HexCer 18:1;O2/18:0

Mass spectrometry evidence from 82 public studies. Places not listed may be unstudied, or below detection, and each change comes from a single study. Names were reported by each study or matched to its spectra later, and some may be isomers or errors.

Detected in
blood plasma (Homo sapiens) — 16 studies
blood plasma (Mus musculus) — 9 studies
liver (Mus musculus) — 8 studies
blood serum (Mus musculus) — 4 studies
feces (Homo sapiens) — 3 studies
brain (Mus musculus) — 3 studies
liver (Homo sapiens) — 2 studies
Th17 cells (Homo sapiens) — 2 studies
iPSC-derived microglia (Homo sapiens) — 2 studies
heart (Mus musculus) — 2 studies
basal ganglia (Mus musculus) — 2 studies
cerebellum (Mus musculus) — 2 studies
cerebral cortex (Mus musculus) — 2 studies
hippocampus (Mus musculus) — 2 studies
hypothalamus (Mus musculus) — 2 studies
medulla (Mus musculus) — 2 studies
midbrain (Mus musculus) — 2 studies
olfactory bulb (Mus musculus) — 2 studies
pons (Mus musculus) — 2 studies
thalamus (Mus musculus) — 2 studies
liver tumor (Mus musculus) — 2 studies
skeletal muscle (Bos taurus) — 1 study
MDCK cells (Canis lupus familiaris) — 1 study
blood serum (Homo sapiens) — 1 study
urine (Homo sapiens) — 1 study
dermal fibroblasts (Homo sapiens) — 1 study
melanoma xenograft tumor (Homo sapiens with Mus musculus) — 1 study
stool (Homo sapiens) — 1 study
superior frontal white matter (Homo sapiens) — 1 study
superior parietal white matter (Homo sapiens) — 1 study
fallopian tube epithelial cells (Homo sapiens) — 1 study
ovarian cancer cells (Homo sapiens) — 1 study
A375 cells (Homo sapiens) — 1 study
hippocampus (Homo sapiens) — 1 study
MCF-7 cells (Homo sapiens) — 1 study
T-47D cells (Homo sapiens) — 1 study
A549 cells (Homo sapiens) — 1 study
T3M4 cells (Homo sapiens) — 1 study
MIA PaCa-2 cells (Homo sapiens) — 1 study
temporal cortex (Brodmann area 38) (Homo sapiens) — 1 study
HEK293 cells (Homo sapiens) — 1 study
RCC4 cells (Homo sapiens) — 1 study
HT-1080 cells (Homo sapiens) — 1 study
microglia (Homo sapiens) — 1 study
brain (Mesocricetus auratus) — 1 study
ear skin (Mus musculus) — 1 study
eye (Mus musculus) — 1 study
skeletal muscle (Mus musculus) — 1 study
RAW264.7 cells (Mus musculus) — 1 study
bone marrow-derived macrophages (Mus musculus) — 1 study
blood plasma (Mus musculus with Plasmodium chabaudi) — 1 study
spleen B cells (Mus musculus) — 1 study
lung airways (Mus musculus) — 1 study
blood serum (Mus musculus with Toxoplasma gondii) — 1 study
cultured kidney cells (Mus musculus) — 1 study
inguinal adipose tissue (Mus musculus) — 1 study
lung (Mus musculus) — 1 study
retina (Mus musculus) — 1 study
choroid/RPE (Mus musculus) — 1 study
paw skin (Mus musculus) — 1 study
heart ventricle (Mus musculus) — 1 study
gastrocnemius muscle (Mus musculus) — 1 study
cerebrum (Mus musculus) — 1 study
microglia (Mus musculus) — 1 study
cortex (Mus musculus) — 1 study
right ventricle (Rattus norvegicus) — 1 study
blood plasma (Rattus norvegicus) — 1 study
feces (microbial community with Homo sapiens) — 1 study

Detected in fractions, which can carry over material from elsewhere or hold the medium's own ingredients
SH-SY5Y cells, endolysosomes (Homo sapiens) — 1 study
SK-MEL-28 cells, extracellular vesicles (Homo sapiens) — 1 study
RAW264.7 cells, dense microsomes (Mus musculus) — 1 study
RAW264.7 cells, mitochondria (Mus musculus) — 1 study
RAW264.7 cells, nucleus (Mus musculus) — 1 study
RAW264.7 cells, plasma membrane (Mus musculus) — 1 study
heart, mitochondria (Mus musculus) — 1 study
kidney cortex, mitochondria (Rattus norvegicus) — 1 study

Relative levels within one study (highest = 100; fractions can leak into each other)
Mus musculus: medulla 100, pons 92, thalamus 54, cerebellum 45, down to olfactory bulb 20

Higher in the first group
dnPI3K transgene (homozygous) vs non-transgenic, males, in atria of approximately 20-week-old male FVB/N mice: 1.6-fold (n=7)
db/db diabetic vs db/m control, both at daytime (ZT5), in EDTA blood plasma of 10-month-old male db/db mice vs EDTA blood plasma of 10-month-old male db/m mice: 16-fold (n=4)
db/db diabetic vs db/m control, both at night (ZT17), in EDTA blood plasma of 10-month-old male db/db mice vs EDTA blood plasma of 10-month-old male db/m mice: 4-fold (n=3)
long-chain triglyceride ketogenic diet vs control diet, in plasma of mice bearing A375 human melanoma xenografts: 2-fold (n=11)
long-chain triglyceride ketogenic diet vs control diet, in plasma of mice bearing WM3000 human melanoma xenografts: 1.5-fold (n=12)
SCD inhibitor CAY10566 vs vehicle, both on low oleic acid diet, in blood plasma of B16F10 melanoma-bearing C57BL/6 mice: 3.9-fold (n=6)
STZ plus high-fat diet (STAM) vs control at 7 weeks of age, in serum of male C57BL/6 STAM-model mice at 7 weeks of age: 3.5-fold (n=5)
STZ plus high-fat diet (STAM) vs control at 10 weeks of age, in serum of male C57BL/6 STAM-model mice at 10 weeks of age: 4-fold (n=5)
TLR2 ligand (48 h) vs untreated, in bone marrow-derived macrophages from male C57BL/6J mice: 1.8-fold (n=4)
TLR7 ligand (48 h) vs untreated, in bone marrow-derived macrophages from male C57BL/6J mice: 2.2-fold (n=4)
TLR9 ligand (48 h) vs untreated, in bone marrow-derived macrophages from male C57BL/6J mice: 3.2-fold (n=4)
TLR7 ligand (48 h) vs no ligand, both preloaded with acetylated LDL, in bone marrow-derived macrophages from male C57BL/6J mice: 1.5-fold (n=4)
TLR3 ligand (24 h) vs untreated, in bone marrow-derived macrophages differentiated in culture from C57BL/6J mice: 1.7-fold (n=4)
TLR7 ligand (24 h) vs untreated, in bone marrow-derived macrophages differentiated in culture from C57BL/6J mice: 1.6-fold (n=4)
TLR9 ligand (24 h) vs untreated, in bone marrow-derived macrophages differentiated in culture from C57BL/6J mice: 1.6-fold (n=4)
TLR2 ligand (48 h) vs untreated, in bone marrow-derived macrophages differentiated in culture from C57BL/6J mice: 2.8-fold (n=4); this study has 2 more such comparisons
TLR2 ligand (48 h) vs untreated, wild type, in bone marrow-derived macrophages from C57BL/6J mice: 3.5-fold (n=4)
TLR4 ligand (48 h) vs untreated, wild type, in bone marrow-derived macrophages from C57BL/6J mice: 2-fold (n=4)
TLR2 ligand (48 h) vs untreated, TRIF knockout, in bone marrow-derived macrophages from C57BL/6J mice: 2.5-fold (n=4)
TLR4 ligand (48 h) vs untreated, TRIF knockout, in bone marrow-derived macrophages from C57BL/6J mice: 2.6-fold (n=3)
TLR2 ligand (48 h) vs untreated, in bone marrow-derived macrophages from C57BL/6J mice: 3.3-fold (n=4)
TLR7 ligand (48 h) vs untreated, in bone marrow-derived macrophages from C57BL/6J mice: 1.8-fold (n=4)
TLR9 ligand (48 h) vs untreated, in bone marrow-derived macrophages from C57BL/6J mice: 2.7-fold (n=4)
TLR4 ligand (48 h) vs untreated, in MyD88 knockout, in bone marrow-derived macrophages from C57BL/6J mice: 1.9-fold (n=4)
interferon-beta vs untreated, in bone marrow-derived macrophages from C57BL/6J mice, wild-type: 2-fold (n=4)
interferon-gamma vs untreated, in bone marrow-derived macrophages from C57BL/6J mice, wild-type: 1.5-fold (n=4)
TLR4 ligand vs untreated, in bone marrow-derived macrophages from C57BL/6J mice, wild-type: 2.5-fold (n=4)
TLR4 ligand vs untreated, in IFNAR knockout cells, in bone marrow-derived macrophages from C57BL/6J mice, IFNAR knockout: 2.6-fold (n=4)
dilated cardiomyopathy vs non-transgenic, both on standard chow, in ventricles of 26-week-old male mice: 1.7-fold (n=7)
alkylglycerol diet vs standard chow, in non-transgenic mice, in ventricles of 26-week-old male mice: 1.7-fold (n=7)
tumor vs adjacent liver, high fat diet with diethylnitrosamine, in hepatocellular carcinoma tumor tissue of adult male C57BL/6N mice vs liver of adult male C57BL/6N mice: 2.8-fold (n=4)
monocrotaline with vehicle vs control, in right ventricular free wall of adult male rats: 2-fold (n=10)

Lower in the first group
acetylated LDL preload vs untreated, in bone marrow-derived macrophages from male C57BL/6J mice: 1.9-fold (n=4)
TLR4 ligand plus interferon-gamma vs untreated, in IFNAR knockout cells, in bone marrow-derived macrophages from C57BL/6J mice, IFNAR knockout: 2.6-fold (n=4)
colorectal cancer vs healthy controls, in human feces: 4.8-fold (n=30)
house dust mite sensitization vs saline, filtered air, in microdissected lung airways of adult male BALB/c mice: 1.5-fold (n=8)
SC144 vs vehicle, both in monocrotaline rats, in right ventricular free wall of adult male rats: 1.8-fold (n=10)